Adenylate cyclase-stimulating G alpha protein (GNAS) in Equus caballus

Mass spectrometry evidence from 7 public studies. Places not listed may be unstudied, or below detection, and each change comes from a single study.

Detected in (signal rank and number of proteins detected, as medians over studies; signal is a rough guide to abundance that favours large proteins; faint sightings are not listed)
* articular cartilage; no. 290 of 3000 (1 study)
* deep digital flexor tendon; no. 430 of 3900 (1 study)
* superficial digital flexor tendon; no. 550 of 4600 (1 study)
* common digital extensor tendon; no. 520 of 3800 (1 study)
* right ventricle; no. 950 of 4600 (1 study)
* left ventricle; no. 970 of 3600 (2 studies, 910 to 1000)
* right atrium; no. 1200 of 3900 (2 studies, 1000 to 1300)
* left atrium; no. 1100 of 3100 (3 studies, 700 to 1200)
* myofibroblasts; no. 1200 of 3200 (1 study)
* endometrium; no. 1200 of 2000 (1 study)